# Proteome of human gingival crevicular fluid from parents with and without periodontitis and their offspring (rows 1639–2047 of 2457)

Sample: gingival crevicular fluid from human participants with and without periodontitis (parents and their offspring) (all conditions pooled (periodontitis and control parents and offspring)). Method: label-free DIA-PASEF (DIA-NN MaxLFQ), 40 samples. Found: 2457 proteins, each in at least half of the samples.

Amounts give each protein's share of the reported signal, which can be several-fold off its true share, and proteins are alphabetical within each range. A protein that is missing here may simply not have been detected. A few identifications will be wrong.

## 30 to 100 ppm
3'-phosphoadenosine, 3'-phosphoadenosine
5-methyltetrahydropteroyltriglutamate--homocysteine, 5-methyltetrahydropteroyltriglutamate--homocysteine
6-phospho-alpha-glucosidase, 6-phospho-alpha-glucosidase
ABCE1, ATP-binding cassette sub-family E member 1
ABR, Active breakpoint cluster region-related protein
Acetyl-CoA, Acetyl-CoA
Acyl-CoA
ADA, Adenosine deaminase
ADGRE3, Adhesion G protein-coupled receptor E3
ADGRG3, Adhesion G protein-coupled receptor G3
AFDN, Afadin
AFG3L2, Mitochondrial inner membrane m-AAA protease component AFG3L2
AGO1, Protein argonaute-1
AIFM1, Apoptosis-inducing factor 1, mitochondrial
Alkaline, Alkaline
ALYREF, THO complex subunit 4
ANKRD13A, Ankyrin repeat domain-containing protein 13A
ANO10, Anoctamin-10
AP1S2, AP-1 complex subunit sigma-2
AP3D1, AP-3 complex subunit delta-1
AP3S1, AP-3 complex subunit sigma-1
APPL2, DCC-interacting protein 13-beta
ARFIP1, Arfaptin-1
Arginine, Arginine
ARHGAP30, Rho GTPase-activating protein 30
ARHGAP9, Rho GTPase-activating protein 9
ARL3, ADP-ribosylation factor-like protein 3
ARSA, Arylsulfatase A
ATAD3B, ATPase family AAA domain-containing protein 3B
ATP
ATP13A1, Endoplasmic reticulum transmembrane helix translocase
ATP6AP1, V-type proton ATPase subunit S1
ATP6V0A1, V-type proton ATPase 116 kDa subunit a 1
ATP8A1, Phospholipid-transporting ATPase IA
B4GALT1, Beta-1,4-galactosyltransferase 1
Bacterioferritin, Bacterioferritin
BAG1, BAG family molecular chaperone regulator 1
BID, BH3-interacting domain death agonist
BPIFB1, BPI fold-containing family B member 1
C6orf132, Uncharacterized protein C6orf132
CA3, Carbonic anhydrase 3
CACYBP, Calcyclin-binding protein
CAMK2D, Calcium/calmodulin-dependent protein kinase type II subunit delta
CAMKK2, Calcium/calmodulin-dependent protein kinase kinase 2
CCDC22, Coiled-coil domain-containing protein 22
CCS, Copper chaperone for superoxide dismutase
CD109, CD109 antigen
CDV3, Protein CDV3 homolog
CEACAM1, Cell adhesion molecule CEACAM1
CHP1, Calcineurin B homologous protein 1
CIB1, Calcium and integrin-binding protein 1
CNP, 2',3'-cyclic-nucleotide 3'-phosphodiesterase
COMP, Cartilage oligomeric matrix protein
COPS8, COP9 signalosome complex subunit 8
COX6C, Cytochrome c oxidase subunit 6C
CPT2, Carnitine O-palmitoyltransferase 2, mitochondrial
CR1, Complement receptor type 1
CRIP2, Cysteine-rich protein 2
CRP, C-reactive protein
CSDE1, Cold shock domain-containing protein E1
CTBP1, C-terminal-binding protein 1
CTSC, Dipeptidyl peptidase 1
CTSH, Pro-cathepsin H
CUL3, Cullin-3
CYB5R2, NADH-cytochrome b5 reductase 2
CYSRT1, Cysteine-rich tail protein 1
D-erythrose-4-phosphate, D-erythrose-4-phosphate
DBH, Dopamine beta-hydroxylase
DCUN1D1, DCN1-like protein 1
DDRGK1, DDRGK domain-containing protein 1
DDX19A/DDX19B, ATP-dependent RNA helicase DDX19A
DDX46, Probable ATP-dependent RNA helicase DDX46
DENR, Density-regulated protein
DHRS9, Dehydrogenase/reductase SDR family member 9
DHX15, ATP-dependent RNA helicase DHX15
DKC1, H/ACA ribonucleoprotein complex subunit DKC1
DNAJC7, DnaJ homolog subfamily C member 7
DNASE1L3, Deoxyribonuclease gamma
DOCK8, Dedicator of cytokinesis protein 8
DSC1, Desmocollin-1
DTYMK, Thymidylate kinase
EEF1E1, Eukaryotic translation elongation factor 1 epsilon-1
EFTUD2, 116 kDa U5 small nuclear ribonucleoprotein component
EIF3H, Eukaryotic translation initiation factor 3 subunit H
EIF4G2, Eukaryotic translation initiation factor 4 gamma 2
EIF5B, Eukaryotic translation initiation factor 5B
EML4, Echinoderm microtubule-associated protein-like 4
Endo-1, Endo-1,4-beta-xylanase
ENDOD1, Endonuclease domain-containing 1 protein
ENO2, Gamma-enolase
EPX, Eosinophil peroxidase
ERMP1, Endoplasmic reticulum metallopeptidase 1
ESYT2, Extended synaptotagmin-2
Ethanolamine, Ethanolamine
EXOC2, Exocyst complex component 2
EXOC3, Exocyst complex component 3
F9, Coagulation factor IX
FAM3C, Protein FAM3C
FAT2, Protocadherin Fat 2
FBXO7, F-box only protein 7
Fine
FLG2, Filaggrin-2
FNTA, Protein farnesyltransferase/geranylgeranyltransferase type-1 subunit alpha
Fructose-bisphosphate, Fructose-bisphosphate
GALNT1, Polypeptide N-acetylgalactosaminyltransferase 1
GALNT3, Polypeptide N-acetylgalactosaminyltransferase 3
GALT, Galactose-1-phosphate uridylyltransferase
GATD3, Glutamine amidotransferase-like class 1 domain-containing protein 3, mitochondrial
GBP2, Guanylate-binding protein 2
GLA, Alpha-galactosidase A
Glucose-1-phosphate, Glucose-1-phosphate
Glycerol, Glycerol
GP1BA, Platelet glycoprotein Ib alpha chain
GPCPD1, Glycerophosphocholine phosphodiesterase GPCPD1
GPD1L, Glycerol-3-phosphate dehydrogenase 1-like protein
GPS1, COP9 signalosome complex subunit 1
HDHD2, Haloacid dehalogenase-like hydrolase domain-containing protein 2
HERC4, Probable E3 ubiquitin-protein ligase HERC4
Histidine, Histidine
HK2, Hexokinase-2
HLA-E, HLA class I histocompatibility antigen, alpha chain E
HMGN1, Non-histone chromosomal protein HMG-14
HNRNPUL1, Heterogeneous nuclear ribonucleoprotein U-like protein 1
HRNR, Hornerin
HSD17B10, 3-hydroxyacyl-CoA dehydrogenase type-2
HSPG2, Basement membrane-specific heparan sulfate proteoglycan core protein
INPP5D, Phosphatidylinositol 3,4,5-trisphosphate 5-phosphatase 1
ISG15, Ubiquitin-like protein ISG15
ITGAL, Integrin alpha-L
ITGAV, Integrin alpha-V
ITGAX, Integrin alpha-X
KARS1, Lysine--tRNA ligase
KIF13B, Kinesin-like protein KIF13B
KLK6, Kallikrein-6
KPNA1, Importin subunit alpha-5
KPNA3, Importin subunit alpha-4
KRT24, Keratin, type I cytoskeletal 24
KRT7, Keratin, type II cytoskeletal 7
KYAT3, Kynurenine--oxoglutarate transaminase 3
LAD1, Ladinin-1
LARP1, La-related protein 1
LCAT, Phosphatidylcholine-sterol acyltransferase
LILRB2, Leukocyte immunoglobulin-like receptor subfamily B member 2
LRRK2, Leucine-rich repeat serine/threonine-protein kinase 2
LTB4R, Leukotriene B4 receptor 1
LUC7L2, Putative RNA-binding protein Luc7-like 2
LZTFL1, Leucine zipper transcription factor-like protein 1
MACF1, Microtubule-actin cross-linking factor 1, isoforms 1/2/3/4/5
Major, Major
Maltodextrin, Maltodextrin
MAP1S, Microtubule-associated protein 1S
MAP2K1, Dual specificity mitogen-activated protein kinase kinase 1
MAP2K3, Dual specificity mitogen-activated protein kinase kinase 3
MAPK13, Mitogen-activated protein kinase 13
MAPKAPK2, MAP kinase-activated protein kinase 2
MASP1, Mannan-binding lectin serine protease 1
MCU, Calcium uniporter protein, mitochondrial
MEAK7, MTOR-associated protein MEAK7
Methylmalonyl-CoA, Methylmalonyl-CoA
MOB1B/MOB1A, MOB kinase activator 1B
MPP7, MAGUK p55 subfamily member 7
MVD, Diphosphomevalonate decarboxylase
MYO5A, Unconventional myosin-Va
NAA50, N-alpha-acetyltransferase 50
NAE1, NEDD8-activating enzyme E1 regulatory subunit
NCK2, Cytoplasmic protein NCK2
NDUFS2, NADH dehydrogenase [ubiquinone] iron-sulfur protein 2, mitochondrial
NDUFS3, NADH dehydrogenase [ubiquinone] iron-sulfur protein 3, mitochondrial
NEK9, Serine/threonine-protein kinase Nek9
Nitrous-oxide, Nitrous-oxide
NNT, NAD(P) transhydrogenase, mitochondrial
NOMO3/NOMO1/NOMO2, BOS complex subunit NOMO3
NONO, Non-POU domain-containing octamer-binding protein
NRBP1, Nuclear receptor-binding protein
NRCAM, Neuronal cell adhesion molecule
NSUN2, RNA cytosine C(5)-methyltransferase NSUN2
NUMB, Protein numb homolog
OAS3, 2'-5'-oligoadenylate synthase 3
OMD, Osteomodulin
OPA1, Dynamin-like GTPase OPA1, mitochondrial
OPLAH, 5-oxoprolinase
OPTN, Optineurin
OSBP, Oxysterol-binding protein 1
PABPC4, Polyadenylate-binding protein 4
PACS1, Phosphofurin acidic cluster sorting protein 1
PADI1, Protein-arginine deiminase type-1
PAK1, Serine/threonine-protein kinase PAK 1
PAPSS1, Bifunctional 3'-phosphoadenosine 5'-phosphosulfate synthase 1
PCK2, Phosphoenolpyruvate carboxykinase [GTP], mitochondrial
PDE12, 2',5'-phosphodiesterase 12
PDLIM2, PDZ and LIM domain protein 2
PEA15, Astrocytic phosphoprotein PEA-15
PECAM1, Platelet endothelial cell adhesion molecule
PFDN4, Prefoldin subunit 4
PFKFB2, 6-phosphofructo-2-kinase/fructose-2,6-bisphosphatase 2
PIP4K2A, Phosphatidylinositol 5-phosphate 4-kinase type-2 alpha
PIP4K2C, Phosphatidylinositol 5-phosphate 4-kinase type-2 gamma
PITPNA, Phosphatidylinositol transfer protein alpha isoform
PITPNB, Phosphatidylinositol transfer protein beta isoform
PLA2G4B, Cytosolic phospholipase A2 beta
PMVK, Phosphomevalonate kinase
Polyphosphate, Polyphosphate
PPM1G, Protein phosphatase 1G
PPP1R7, Protein phosphatase 1 regulatory subunit 7
PPP1R9B, Neurabin-2
PRKAA1, 5'-AMP-activated protein kinase catalytic subunit alpha-1
PRKAG1, 5'-AMP-activated protein kinase subunit gamma-1
PRKCB, Protein kinase C beta type
Propanediol, Propanediol
PRPF40A, Pre-mRNA-processing factor 40 homolog A
PRPSAP1, Phosphoribosyl pyrophosphate synthase-associated protein 1
PRRC1, Protein PRRC1
PSAT1, Phosphoserine aminotransferase
PSMB10, Proteasome subunit beta type-10
PSMB3, Proteasome subunit beta type-3
PSMD12, 26S proteasome non-ATPase regulatory subunit 12
PSTPIP1, Proline-serine-threonine phosphatase-interacting protein 1
PTGES3, Prostaglandin E synthase 3
PTPN12, Tyrosine-protein phosphatase non-receptor type 12
PTPN23, Tyrosine-protein phosphatase non-receptor type 23
PTS
PUF60, Poly(U)-binding-splicing factor PUF60
PXN, Paxillin
PYM1, Partner of Y14 and mago
RAB21, Ras-related protein Rab-21
RAB43, Ras-related protein Rab-43
RABGGTA, Geranylgeranyl transferase type-2 subunit alpha
RAP1GDS1, Rap1 GTPase-GDP dissociation stimulator 1
RASAL3, RAS protein activator like-3
RBM39, RNA-binding protein 39
RCSD1, CapZ-interacting protein
RFLNB, Refilin-B
RGS14, Regulator of G-protein signaling 14
RMDN1, Regulator of microtubule dynamics protein 1
RNF213, E3 ubiquitin-protein ligase RNF213
RPA1, Replication protein A 70 kDa DNA-binding subunit
RPL34, Large ribosomal subunit protein eL34
RPL37A, Large ribosomal subunit protein eL43
Rubrerythrin, Rubrerythrin
SAA1, Serum amyloid A-1 protein
SACM1L, Phosphatidylinositol-3-phosphatase SAC1
SARG, Specifically androgen-regulated gene protein
SCAMP2, Secretory carrier-associated membrane protein 2
SCFD1, Sec1 family domain-containing protein 1
SEC22B, Vesicle-trafficking protein SEC22b
SEC23IP, SEC23-interacting protein
SEQF1610_00196
SEQF1903_02594
SEQF2386_02428, 1,4-alpha-glucan
SEQF2751_02347
SEQF3062_02088, 2,3-bisphosphoglycerate-dependent
Serine, Serine
SERPINB8, Serpin B8
SF3A1, Splicing factor 3A subunit 1
SF3B2, Splicing factor 3B subunit 2
SIGLEC5, Sialic acid-binding Ig-like lectin 5
SKIC3, Superkiller complex protein 3
SKP1, S-phase kinase-associated protein 1
SLC3A2, Amino acid transporter heavy chain SLC3A2
SMAP1, Stromal membrane-associated protein 1
SMARCC2, SWI/SNF complex subunit SMARCC2
SMCHD1, Structural maintenance of chromosomes flexible hinge domain-containing protein 1
SNRNP70, U1 small nuclear ribonucleoprotein 70 kDa
Solute-binding, Solute-binding
SPG21, Maspardin
SRP72, Signal recognition particle subunit SRP72
SRPRA, Signal recognition particle receptor subunit alpha
SRRT, Serrate RNA effector molecule homolog
SSRP1, FACT complex subunit SSRP1
STAM2, Signal transducing adapter molecule 2
STAT6, Signal transducer and activator of transcription 6
STK38, Serine/threonine-protein kinase 38
STXBP3, Syntaxin-binding protein 3
SUCLA2, Succinate--CoA ligase [ADP-forming] subunit beta, mitochondrial
SYNE1, Nesprin-1
TAP1, Antigen peptide transporter 1
TAP2, Antigen peptide transporter 2
TJP1, Tight junction protein 1
TNFAIP8, Tumor necrosis factor alpha-induced protein 8
TOMM70, Mitochondrial import receptor subunit TOM70
TOP2B, DNA topoisomerase 2-beta
Toxin, Toxin
TPMT, Thiopurine S-methyltransferase
TPR, Nucleoprotein TPR
TRA2B, Transformer-2 protein homolog beta
TSC22D4, TSC22 domain family protein 4
UBA5, Ubiquitin-like modifier-activating enzyme 5
UBE2D3/UBE2D2, Ubiquitin-conjugating enzyme E2 D3
UBE2K, Ubiquitin-conjugating enzyme E2 K
UBE2M, NEDD8-conjugating enzyme Ubc12
UPF1, Regulator of nonsense transcripts 1
UQCRC2, Cytochrome b-c1 complex subunit 2, mitochondrial
USP8, Ubiquitin carboxyl-terminal hydrolase 8
VASN, Vasorin
VPS16, Vacuolar protein sorting-associated protein 16 homolog
VPS25, Vacuolar protein-sorting-associated protein 25
VPS26B, Vacuolar protein sorting-associated protein 26B
VPS39, Vam6/Vps39-like protein
VSIG10L, V-set and immunoglobulin domain-containing protein 10-like
VWF, von Willebrand factor
WIPF1, WAS/WASL-interacting protein family member 1
XPO1, Exportin-1
Y-FGCZCont00493
ZBTB8OS, Protein archease

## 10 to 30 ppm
3-oxoacyl-[acyl-carrier-protein], 3-oxoacyl-[acyl-carrier-protein]
ACTR10, Actin-related protein 10
Adenylate, Adenylate
ADIPOQ, Adiponectin
AHSP, Alpha-hemoglobin-stabilizing protein
APOBEC3A, DNA dC->dU-editing enzyme APOBEC-3A
ARHGAP18, Rho GTPase-activating protein 18
Aspartokinase, Aspartokinase
CBX3, Chromobox protein homolog 3
CDC5L, Cell division cycle 5-like protein
CHCHD3, MICOS complex subunit MIC19
CLEC12A, C-type lectin domain family 12 member A
CNOT1, CCR4-NOT transcription complex subunit 1
COMMD10, COMM domain-containing protein 10
CPQ, Carboxypeptidase Q
CPSF7, Cleavage and polyadenylation specificity factor subunit 7
CTPS1, CTP synthase 1
CUL2, Cullin-2
Decaprenylphosphoryl-beta-D-ribose, Decaprenylphosphoryl-beta-D-ribose
DHRS1, Dehydrogenase/reductase SDR family member 1
DOCK11, Dedicator of cytokinesis protein 11
EDC4, Enhancer of mRNA-decapping protein 4
EIF2S3/EIF2S3B, Eukaryotic translation initiation factor 2 subunit 3
EIF3K, Eukaryotic translation initiation factor 3 subunit K
Elongation, Elongation
EPHA2, Ephrin type-A receptor 2
ERLIN1, Erlin-1
FAM114A2, Protein FAM114A2
FHIP2A, FHF complex subunit HOOK interacting protein 2A
GAA, Lysosomal alpha-glucosidase
Glutamine, Glutamine
GNPDA1, Glucosamine-6-phosphate deaminase 1
GRK6, G protein-coupled receptor kinase 6
HDDC2, 5'-deoxynucleotidase HDDC2
HIBCH, 3-hydroxyisobutyryl-CoA hydrolase, mitochondrial
HIP1, Huntingtin-interacting protein 1
HLA-DRB1, HLA class II histocompatibility antigen, DRB1 beta chain
HMBS, Porphobilinogen deaminase
Hybrid, Hybrid
Inducible, Inducible
KPNA4, Importin subunit alpha-3
L-lysine, L-lysine
LETM1, Mitochondrial proton/calcium exchanger protein
LILRA6, Leukocyte immunoglobulin-like receptor subfamily A member 6
LIN7A/LIN7C, Protein lin-7 homolog A
LONP1, Lon protease homolog, mitochondrial
LRRC57, Leucine-rich repeat-containing protein 57
MCEMP1, Mast cell-expressed membrane protein 1
Meso-diaminopimelate, Meso-diaminopimelate
Methionine-binding, Methionine-binding
MMP2, 72 kDa type IV collagenase
MOGS, Mannosyl-oligosaccharide glucosidase
NDUFS4, NADH dehydrogenase [ubiquinone] iron-sulfur protein 4, mitochondrial
NECTIN4, Nectin-4
NSDHL, Sterol-4-alpha-carboxylate 3-dehydrogenase, decarboxylating
NT5DC1, 5'-nucleotidase domain-containing protein 1
NT5E, 5'-nucleotidase
NXN, Nucleoredoxin
PDCD5, Programmed cell death protein 5
Peptidyl-prolyl, Peptidyl-prolyl
PFDN6, Prefoldin subunit 6
PLAT, Tissue-type plasminogen activator
PLCB2, 1-phosphatidylinositol 4,5-bisphosphate phosphodiesterase beta-2
PPi-type, PPi-type
PPP1R2, Protein phosphatase inhibitor 2
PPP2R5D, Serine/threonine-protein phosphatase 2A 56 kDa regulatory subunit delta isoform
PPP2R5E, Serine/threonine-protein phosphatase 2A 56 kDa regulatory subunit epsilon isoform
PPP5C, Serine/threonine-protein phosphatase 5
PRKACA, cAMP-dependent protein kinase catalytic subunit alpha
PRPF8, Pre-mRNA-processing-splicing factor 8
PSMB5, Proteasome subunit beta type-5
PTMA, Prothymosin alpha
RAB44, Ras-related protein Rab-44
RBKS, Ribokinase
SAE1, SUMO-activating enzyme subunit 1
SDHA, Succinate dehydrogenase [ubiquinone] flavoprotein subunit, mitochondrial
SELENOF, Selenoprotein F
SEPTIN5, Septin-5
SEQF1165_01927, 2,3-bisphosphoglycerate-dependent
SEQF1678_02120
SEQF1731_00502
SEQF2310_00939
SEQF2501_00906, 2,3-bisphosphoglycerate-dependent
SERPINH1, Serpin H1
SHTN1, Shootin-1
Sirohydrochlorin, Sirohydrochlorin
SLC25A13, Electrogenic aspartate/glutamate antiporter SLC25A13, mitochondrial
SLC27A4, Long-chain fatty acid transport protein 4
SMS, Spermine synthase
SNRPB2, U2 small nuclear ribonucleoprotein B''
SPAG9, C-Jun-amino-terminal kinase-interacting protein 4
SPARCL1, SPARC-like protein 1
SPTLC1, Serine palmitoyltransferase 1
SRPK1, SRSF protein kinase 1
SRPRB, Signal recognition particle receptor subunit beta
SUMF2, Inactive C-alpha-formylglycine-generating enzyme 2
SVIL, Supervillin
THBS1, Thrombospondin-1
TIGAR, Fructose-2,6-bisphosphatase TIGAR
Trigger, Trigger
UQCRB, Cytochrome b-c1 complex subunit 7
VCAN, Versican core protein
WASHC5, WASH complex subunit 5
Y-FGCZCont00118
YIPF5, Protein YIPF5